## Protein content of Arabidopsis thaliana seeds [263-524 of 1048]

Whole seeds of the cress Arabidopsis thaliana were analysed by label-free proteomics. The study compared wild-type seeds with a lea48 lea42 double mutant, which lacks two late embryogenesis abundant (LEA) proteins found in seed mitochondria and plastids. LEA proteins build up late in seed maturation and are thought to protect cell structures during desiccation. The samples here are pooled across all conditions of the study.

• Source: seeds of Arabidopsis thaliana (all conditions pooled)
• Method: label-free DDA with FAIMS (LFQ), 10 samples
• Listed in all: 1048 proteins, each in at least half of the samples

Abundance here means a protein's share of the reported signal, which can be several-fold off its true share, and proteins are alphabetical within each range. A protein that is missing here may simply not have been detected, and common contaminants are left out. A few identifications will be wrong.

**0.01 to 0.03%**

| Gene name | Accession | Protein |
| --- | --- | --- |
| AAE20 | Q9SS01 | Benzoate--CoA ligase, peroxisomal |
| ACLA-3 | O80526 | ATP-citrate synthase alpha chain protein 3 |
| ACT2/ACT8 | Q96292 | Actin-2 |
| AER | Q39172 | NADPH-dependent oxidoreductase 2-alkenal reductase |
| AGD2 | Q84M96 | Probable aldo-keto reductase 2 |
| AOP3 | Q9ZTA1 | 2-oxoglutarate-dependent dioxygenase AOP3 |
| ASP2 | P46645 | Aspartate aminotransferase, cytoplasmic isozyme 1 |
| ASP3 | P46644 | Aspartate aminotransferase 3, chloroplastic |
| ASPG1 | Q9LS40 | Protein ASPARTIC PROTEASE IN GUARD CELL 1 |
| At1g09500 | AT1G09500 | AT1G09500 protein |
| At1g09640 | O04487 | Probable elongation factor 1-gamma 1 |
| At1g10590 | AT1G10590 | At1g10590/F20B24_1 |
| At1g16770 | AT1G16770 | Uncharacterized protein |
| At1g29880 | O23627 | Glycine--tRNA ligase, mitochondrial 1 |
| At1g32710 | Q9LPJ2 | Putative cytochrome c oxidase subunit 6b-like |
| At1g50380 | AT1G50380 | Prolyl endopeptidase |
| At1g60710 | Q93ZN2 | Probable aldo-keto reductase 4 |
| At1g62640 | P49243 | Beta-ketoacyl-[acyl-carrier-protein] synthase III, chloroplastic |
| AT1G70770.2 | AT1G70770.2 |  |
| At1g75280 | P52577 | Isoflavone reductase homolog P3 |
| AT1G76160 | AT1G76160 | SKU5 similar 5 |
| At2g20420 | O82662 | Succinate--CoA ligase [ADP-forming] subunit beta, mitochondrial |
| At2g20760 | Q9SKU1 | Clathrin light chain 1 |
| At2g25940 | P49047 | Vacuolar-processing enzyme alpha-isozyme |
| At2g27730 | Q9ZUX4 | Uncharacterized protein At2g27730, mitochondrial |
| At2g37660 | O80934 | Uncharacterized protein At2g37660, chloroplastic |
| AT2G37970.1 | AT2G37970.1 | accessory heme-binding protein *(HBP2) |
| At3g02480 | AT3G02480 | ABA-response protein |
| At3g11930 | AT3G11930 | UspA domain-containing protein |
| At3g17020 | AT3G17020 | AT3g17020/K14A17_14 |
| AT3G17240.3_neo1dihydrolipoamidedehydrog | AT3G17240.3_neo1dihydrolipoamidedehydrog |  |
| AT3G23570.3 | AT3G23570.3 |  |
| At3g26720 | P94078 | Alpha-mannosidase At3g26720 |
| At3g47520 | Q9SN86 | Malate dehydrogenase, chloroplastic |
| At3g51890 | F4J5M9 | Clathrin light chain 3 |
| AT3G53750.2 | AT3G53750.2 | actin 3 |
| At4g02360 | AT4G02360 | not classified |
| At4g21580 | AT4G21580 | Enoyl reductase (ER) domain-containing protein |
| AT4G36600.1 | AT4G36600.1 |  |
| At5g06060 | Q9LHT0 | Tropinone reductase homolog At5g06060 |
| At5g07330 | AT5G07330 | (thale cress) hypothetical protein |
| AT5G08570.3 | AT5G08570.3 |  |
| At5g10730 | AT5G10730 | not classified |
| AT5G11200 | AT5G11200 | homolog of human UAP56 b |
| At5g17190 | AT5G17190 | Endoplasmic reticulum transmembrane protein |
| AT5G19820.1 | AT5G19820.1 | EMBRYO DEFECTIVE 2734, (karyopherin enabling the transport of the cytoplasmic HYL1 |
| At5g28840 | Q93VR3 | GDP-mannose 3,5-epimerase |
| At5g39410 | Q8LGI2 | Probable mitochondrial saccharopine dehydrogenase-like oxidoreductase At5g39410 |
| At5g60460 | AT5G60460 | Protein transport protein Sec61 subunit beta |
| At5g66590 | AT5G66590 | (thale cress) hypothetical protein |
| ATJ3/ATJ2 | Q94AW8 | Chaperone protein dnaJ 3 |
| ATPC | Q96250 | ATP synthase subunit gamma, mitochondrial |
| ATX1 | Q94BT9 | Copper transport protein ATX1 |
| BGAL6 | Q9FFN4 | Beta-galactosidase 6 |
| BIP1 | Q9LKR3 | Heat shock 70 kDa protein BIP1 |
| BTR1 | Q9LZ82 | Protein BTR1 |
| CAC2 | O04983 | Biotin carboxylase, chloroplastic |
| CAD1 | Q9CAI3 | Probable cinnamyl alcohol dehydrogenase 1 |
| CAT1 | Q96528 | Catalase-1 |
| CCT6A/CCT6B | Q9M888 | T-complex protein 1 subunit zeta 1 |
| CEQORH | Q9SV68 | Chloroplast envelope quinone oxidoreductase homolog |
| CHC2 | Q0WLB5 | Clathrin heavy chain 2 |
| CPN60 | P29197 | Chaperonin CPN60, mitochondrial |
| CPN60B3 | C0Z361 | Chaperonin 60 subunit beta 3, chloroplastic |
| CURT1A | O04616 | Protein CURVATURE THYLAKOID 1A, chloroplastic |
| CYTB5-E | Q42342 | Cytochrome b5 isoform E |
| DJ1A | Q9FPF0 | Protein DJ-1 homolog A |
| DJ1B | Q9MAH3 | Protein DJ-1 homolog B |
| EXL2/EXL4 | Q9FE06 | Protein EXORDIUM-like 2 |
| FBA2 | Q944G9 | Fructose-bisphosphate aldolase 2, chloroplastic |
| FKBP15-1 | Q38935 | Peptidyl-prolyl cis-trans isomerase FKBP15-1 |
| FKBP62 | Q38931 | Peptidyl-prolyl cis-trans isomerase FKBP62 |
| FLA1 | Q9FM65 | Fasciclin-like arabinogalactan protein 1 |
| FLA10 | Q9LZX4 | Fasciclin-like arabinogalactan protein 10 |
| FRO1 | Q9FJW4 | NADH dehydrogenase [ubiquinone] iron-sulfur protein 4, mitochondrial |
| FUC95A | Q8L7W8 | Alpha-L-fucosidase 2 |
| GRF1 | P42643 | 14-3-3-like protein GF14 chi |
| GRF2 | Q01525 | 14-3-3-like protein GF14 omega |
| GRF6 | P48349 | 14-3-3-like protein G-BOX factor 14 lambda |
| GSTF9 | O80852 | Glutathione S-transferase F9 |
| GSTU5 | P46421 | Glutathione S-transferase U5 |
| HACL | Q9LF46 | 2-hydroxyacyl-CoA lyase |
| HMGB1 | O49595 | High mobility group B protein 1 |
| HMGB3/HMGB2 | P93047 | High mobility group B protein 3 |
| HSD5 | Q9T0G0 | 11-beta-hydroxysteroid dehydrogenase-like 5 |
| HSP70-6 | Q9STW6 | Heat shock 70 kDa protein 6, chloroplastic |
| KAB1 | O23016 | Probable voltage-gated potassium channel subunit beta |
| KAS2 | Q9C9P4 | 3-oxoacyl-[acyl-carrier-protein] synthase II, chloroplastic |
| LFNR1 | Q9FKW6 | Ferredoxin--NADP reductase, leaf isozyme 1, chloroplastic |
| MBD10 | Q9XI36 | Methyl-CpG-binding domain-containing protein 10 |
| MFP2 | Q9ZPI5 | Peroxisomal fatty acid beta-oxidation multifunctional protein MFP2 |
| MFT | Q9XFK7 | Protein MOTHER of FT and TFL1 |
| MPA1 | Q8H0S9 | Puromycin-sensitive aminopeptidase |
| MPPbeta | Q42290 | Probable mitochondrial-processing peptidase subunit beta, mitochondrial |
| MPT3 | Q9FMU6 | Mitochondrial phosphate carrier protein 3, mitochondrial |
| MSD1 | O81235 | Superoxide dismutase [Mn] 1, mitochondrial |
| nad9arabC | nad9arabC | component *(NQO5/ND9) of NADH dehydrogenase electron output (module Q) |
| NDPK3/NDK4 | O49203 | Nucleoside diphosphate kinase III, chloroplastic/mitochondrial |
| NFD2 | Q9FYL8 | Protein NUCLEAR FUSION DEFECTIVE 2 |
| PAA1 | O81146 | Proteasome subunit alpha type-6-A |
| PAB8 | Q9FXA2 | Polyadenylate-binding protein 8 |
| PAC1 | O81148 | Proteasome subunit alpha type-4-A |
| PAG1 | O23715 | Proteasome subunit alpha type-3 |
| PBA1 | Q8LD27 | Proteasome subunit beta type-6 |
| PBD2/PBD1 | O24633 | Proteasome subunit beta type-2-B |
| PCK1 | Q9T074 | Phosphoenolpyruvate carboxykinase (ATP) 1 |
| PDIL1-4 | Q9FF55 | Protein disulfide isomerase-like 1-4 |
| PER12 | Q96520 | Peroxidase 12 |
| PFK2 | Q9FIK0 | ATP-dependent 6-phosphofructokinase 2 |
| PGIC | P34795 | Glucose-6-phosphate isomerase, cytosolic |
| PLAT2 | Q9SIE7 | PLAT domain-containing protein 2 |
| PME36 | Q84R10 | Probable pectinesterase/pectinesterase inhibitor 36 |
| PPDK | O23404 | Pyruvate, phosphate dikinase 1, chloroplastic |
| PSBP1 | Q42029 | Oxygen-evolving enhancer protein 2-1, chloroplastic |
| RAB28 | Q9LJ97 | Late embryogenesis abundant protein 31 |
| RANBP1A | Q9LMK7 | Ran-binding protein 1 homolog a |
| RGGC | Q9LVT8 | RGG repeats nuclear RNA binding protein C |
| RPL23A | P49690 | Large ribosomal subunit protein uL14x/uL14z/uL14y |
| RPL9B/RPL9D | P49209 | Large ribosomal subunit protein uL6z/uL6y |
| RPN11 | Q9LT08 | 26S proteasome non-ATPase regulatory subunit 14 homolog |
| RPN1A | Q9SIV2 | 26S proteasome non-ATPase regulatory subunit 2 homolog A |
| RPN2A | O48844 | 26S proteasome non-ATPase regulatory subunit 1 homolog A |
| RPN3A | Q9LNU4 | 26S proteasome non-ATPase regulatory subunit 3 homolog A |
| RPN5A | Q9FIB6 | 26S proteasome non-ATPase regulatory subunit 12 homolog A |
| RPN8A/RPN8B | O24412 | 26S proteasome non-ATPase regulatory subunit 7 homolog A |
| RPT1A | Q9SSB5 | 26S proteasome regulatory subunit 7 homolog A |
| RPT2A/RPT2B | Q9SZD4 | 26S proteasome regulatory subunit 4 homolog A |
| RPT3 | Q9SEI4 | 26S proteasome regulatory subunit 6B homolog |
| RPT6A/RPT6B | Q9C5U3 | 26S proteasome regulatory subunit 8 homolog A |
| SBT1.4 | Q9LVJ1 | Subtilisin-like protease SBT1.4 |
| SBT1.7 | O65351 | Subtilisin-like protease SBT1.7 |
| SCPL17 | Q9C7D6 | Serine carboxypeptidase-like 17 |
| THI1 | Q38814 | Thiamine thiazole synthase, chloroplastic |
| TIF3C1 | O49160 | Eukaryotic translation initiation factor 3 subunit C |
| TIF3E1 | Q9C5Z3 | Eukaryotic translation initiation factor 3 subunit E |
| TIM | Q9SKP6 | Triosephosphate isomerase, chloroplastic |
| TL29 | P82281 | Thylakoid lumenal 29 kDa protein, chloroplastic |
| TUBB4 | P24636 | Tubulin beta-4 chain |
| TUFA | P17745 | Elongation factor Tu, chloroplastic |
| VSR1 | P93026 | Vacuolar-sorting receptor 1 |
| XYL1 | Q9S7Y7 | Alpha-xylosidase 1 |
| YchF1 | Q9SA73 | Obg-like ATPase 1 |

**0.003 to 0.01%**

| Gene | Accession | Protein name |
| --- | --- | --- |
| AAO1 | Q7G193 | Indole-3-acetaldehyde oxidase |
| ABCE2 | Q8LPJ4 | ABC transporter E family member 2 |
| ACLB-2/ACLB-1 | Q9FGX1 | ATP-citrate synthase beta chain protein 2 |
| ACO3 | Q9SIB9 | Aconitate hydratase 3, mitochondrial |
| AED3 | O04496 | Aspartyl protease AED3 |
| AGT2 | Q940M2 | Alanine--glyoxylate aminotransferase 2 homolog 1, mitochondrial |
| AIM1 | Q9ZPI6 | Peroxisomal fatty acid beta-oxidation multifunctional protein AIM1 |
| ALDH2B4 | Q9SU63 | Aldehyde dehydrogenase family 2 member B4, mitochondrial |
| ALDH5F1 | Q9SAK4 | Succinate-semialdehyde dehydrogenase, mitochondrial |
| APM1 | Q8VZH2 | Aminopeptidase M1 |
| APXS | Q42592 | L-ascorbate peroxidase S, chloroplastic/mitochondrial |
| ARPN | Q8LG89 | Basic blue protein |
| ASD1 | Q9SG80 | Alpha-L-arabinofuranosidase 1 |
| ASP1 | P46643 | Aspartate aminotransferase, mitochondrial |
| At1g23190 | O49299 | Probable phosphoglucomutase, cytoplasmic 1 |
| At1g32060 | P25697 | Phosphoribulokinase, chloroplastic |
| At1g53070 | Q9LNN2 | Lectin-like protein At1g53070 |
| At1g72100 | AT1G72100 | not classified |
| At2g21160 | P45434 | Translocon-associated protein subunit alpha |
| At2g21250 | AT2G21250 | NAD(P)-linked oxidoreductase superfamily protein |
| At2g24420 | AT2G24420 | AT2G24420 protein |
| At2g25770 | AT2G25770 | Polyketide cyclase/dehydrase and lipid transport superfamily protein |
| At2g29320/At2g29300 | Q9ZW15 | Tropinone reductase homolog At2g29320 |
| AT3G11400 | AT3G11400 | eukaryotic translation initiation factor 3G1 |
| At3g17940 | AT3G17940 | Aldose 1-epimerase |
| At3g26380 | AT3G26380 | Alpha-galactosidase |
| At3g52990 | AT3G52990 | Pyruvate kinase |
| At4g03200 | AT4G03200 | Uncharacterized protein At4g03200 |
| At4g22670 | Q93YR3 | FAM10 family protein At4g22670 |
| At4g30010 | AT4G30010 | AT4g30010/F6G3_40 |
| At4g37550 | AT4G37550 | Acetamidase/Formamidase family protein |
| AT4G38810.2 | AT4G38810.2 | CALCIUM SENSOR |
| At5g13450 | Q96251 | ATP synthase subunit O, mitochondrial |
| At5g13850 | Q6ICZ8 | Nascent polypeptide-associated complex subunit alpha-like protein 3 |
| AT5G38530.1 | AT5G38530.1 | not classified |
| At5g42570 | AT5G42570 | Endoplasmic reticulum transmembrane protein |
| At5g46230 | AT5G46230 | Uncharacterized protein At5g46230 |
| At5g52420 | AT5G52420 | PSI-INTERACTING ROOT-CELL ENRICHED 3 |
| At5g52840 | Q9FLX7 | Probable NADH dehydrogenase [ubiquinone] 1 alpha subcomplex subunit 5, mitochondrial |
| At5g55070 | Q9FLQ4 | Dihydrolipoyllysine-residue succinyltransferase component of 2-oxoglutarate dehydrogenase complex 1, mitochondrial |
| At5g58490 | AT5G58490 | NAD-dependent epimerase/dehydratase domain-containing protein |
| AT5G59613.2 | AT5G59613.2 |  |
| At5g61510 | AT5G61510 | Probable quinone oxidoreductase |
| At5g66420 | AT5G66420 | AT5g66420/K1F13_7 |
| ATS3 | Q9LYP6 | Embryo-specific protein ATS3 |
| CAS | Q9ZPY7 | Exportin-2 |
| CATHB2 | Q93VC9 | Cathepsin B-like protease 2 |
| CBR2 | P83291 | NADH-cytochrome b5 reductase-like protein |
| CCT8 | Q94K05 | T-complex protein 1 subunit theta |
| CFBP1 | P25851 | Fructose-1,6-bisphosphatase 1, chloroplastic |
| CSY3 | Q9SJH7 | Citrate synthase 3, peroxisomal |
| CYCLASE1 | Q93V74 | Cyclase-like protein 1 |
| CYS6 | Q8H0X6 | Cysteine proteinase inhibitor 6 |
| CYTC-2 | Q9T0G2 | Cytochrome c-2 |
| ECR | Q9M2U2 | Very-long-chain enoyl-CoA reductase |
| ENODL2 | Q9T076 | Early nodulin-like protein 2 |
| FAP1 | Q9M1X2 | Fatty-acid-binding protein 1 |
| FBA1 | Q9SJU4 | Fructose-bisphosphate aldolase 1, chloroplastic |
| GDCST | O65396 | Aminomethyltransferase, mitochondrial |
| GDH2 | O82179 | Glycine cleavage system H protein 2, mitochondrial |
| GGAT2 | Q9S7E9 | Glutamate--glyoxylate aminotransferase 2 |
| GLL23 | Q8W4H8 | Inactive GDSL esterase/lipase-like protein 23 |
| GLN1-3 | Q9LVI8 | Glutamine synthetase cytosolic isozyme 1-3 |
| GRF3 | P42644 | 14-3-3-like protein GF14 psi |
| GSH1 | P46309 | Glutamate--cysteine ligase, chloroplastic |
| GSTT1 | Q9ZRT5 | Glutathione S-transferase T1 |
| HCAR | Q8GS60 | 7-hydroxymethyl chlorophyll a reductase, chloroplastic |
| HEXO1 | A7WM73 | Beta-hexosaminidase 1 |
| HSP17.6B | Q9ZW31 | 17.6 kDa class I heat shock protein 2 |
| HSP70-1/HSP70-3 | P22953 | Heat shock 70 kDa protein 1 |
| HSP90-2 | P55737 | Heat shock protein 90-2 |
| ICL | P28297 | Isocitrate lyase |
| KTI5 | Q9LMU2 | Kunitz trypsin inhibitor 5 |
| LEA14 | O03983 | Probable desiccation-related protein LEA14 |
| LEA6 | Q39138 | Late embryogenesis abundant protein 6 |
| METK4 | Q9LUT2 | S-adenosylmethionine synthase 4 |
| MPPalpha1 | Q9ZU25 | Probable mitochondrial-processing peptidase subunit alpha-1, mitochondrial |
| NIT2/NIT1 | P32962 | Nitrilase 2 |
| NSP5 | Q93XW5 | Thiohydroximate-O-sulfate sulfur/sulfate-lyase (nitrile-forming) NSP5 |
| PAB2/PAB1 | Q8L4A7 | Proteasome subunit alpha type-2-B |
| PAD1/PAD2 | P30186 | Proteasome subunit alpha type-7-A |
| PAE1 | O81149 | Proteasome subunit alpha type-5-A |
| PAO | Q9FYC2 | Pheophorbide a oxygenase, chloroplastic |
| PAP3 | O82291 | Probable plastid-lipid-associated protein 3, chloroplastic |
| PBB1/PBB2 | O23710 | Proteasome subunit beta type-7-A |
| PBF1 | P42742 | Proteasome subunit beta type-1 |
| PGM2 | Q9M9K1 | Probable 2,3-bisphosphoglycerate-independent phosphoglycerate mutase 2 |
| PNSL5 | Q9ASS6 | Photosynthetic NDH subunit of lumenal location 5, chloroplastic |
| POP2 | Q94CE5 | Gamma-aminobutyrate transaminase POP2, mitochondrial |
| PPC1 | Q9MAH0 | Phosphoenolpyruvate carboxylase 1 |
| PPD4 | O49292 | PsbP domain-containing protein 4, chloroplastic |
| PSBQ1 | Q9XFT3 | Oxygen-evolving enhancer protein 3-1, chloroplastic |
| PV42A | Q9XI37 | SNF1-related protein kinase regulatory subunit gamma-like PV42a |
| RABA1D/RABA1C/RABA1F/… | Q9SN35 | Ras-related protein RABA1d |
| RACK1A | O24456 | Small ribosomal subunit protein RACK1z |
| RPN10 | P55034 | 26S proteasome non-ATPase regulatory subunit 4 homolog |
| RPN12A | Q9SGW3 | 26S proteasome non-ATPase regulatory subunit 8 homolog A |
| RPS16C/RPS16B | Q42340 | Small ribosomal subunit protein uS9x |
| RPSaA | Q08682 | Small ribosomal subunit protein uS2z |
| RTNLB13 | O64837 | Reticulon-like protein B13 |
| SCP2 | Q9FMN0 | Sterol carrier protein 2 |
| SDH | Q9FJ95 | Sorbitol dehydrogenase |
| SDH1-1 | O82663 | Succinate dehydrogenase [ubiquinone] flavoprotein subunit 1, mitochondrial |
| SDH2-3 | Q9FJP9 | Succinate dehydrogenase [ubiquinone] iron-sulfur subunit 3, mitochondrial |
| SEC31B | Q8L611 | Protein transport protein SEC31 homolog B |
| SFGH | Q8LAS8 | S-formylglutathione hydrolase |
| SPDSYN2 | O48661 | Spermidine synthase 2 |
| STR1 | O64530 | Thiosulfate/3-mercaptopyruvate sulfurtransferase 1, mitochondrial |
| SYNC1 | Q9SW96 | Asparagine--tRNA ligase, cytoplasmic 1 |
| TIF3A1 | Q9LD55 | Eukaryotic translation initiation factor 3 subunit A |
| TIF3B1 | Q9C5Z1 | Eukaryotic translation initiation factor 3 subunit B |
| TIF3I1 | Q38884 | Eukaryotic translation initiation factor 3 subunit I |
| TIF4A-2 | P41377 | Eukaryotic initiation factor 4A-2 |
| TRX5 | Q39241 | Thioredoxin H5 |
| UGP2 | Q9M9P3 | UTP--glucose-1-phosphate uridylyltransferase 2 |
| UVR8 | Q9FN03 | Ultraviolet-B receptor UVR8 |
| VDAC1 | Q9SRH5 | Mitochondrial outer membrane protein porin 1 |
| VDAC3 | Q9SMX3 | Mitochondrial outer membrane protein porin 3 |
| VHA-A | O23654 | V-type proton ATPase catalytic subunit A |
| XTH11 | Q9SMP1 | Probable xyloglucan endotransglucosylase/hydrolase protein 11 |